SCO7324 Regulatory protein in Streptomyces coelicolor

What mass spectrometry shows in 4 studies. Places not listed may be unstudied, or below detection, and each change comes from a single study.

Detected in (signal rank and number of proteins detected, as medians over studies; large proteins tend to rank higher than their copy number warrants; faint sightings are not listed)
• cultured cells — #330 of 1900 (4 studies, 300 to 530)

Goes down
• strain 2H1I vs wild type, in Streptomyces coelicolor colonies grown on SFM agar: 10× (n=3)
• strain 8H1B vs wild type, in Streptomyces coelicolor colonies grown on SFM agar: 12× (n=3)
• strain 9H1A vs wild type, in Streptomyces coelicolor colonies grown on SFM agar: 12× (n=3)
• strain 9H1B vs wild type, in Streptomyces coelicolor colonies grown on SFM agar: 12× (n=3)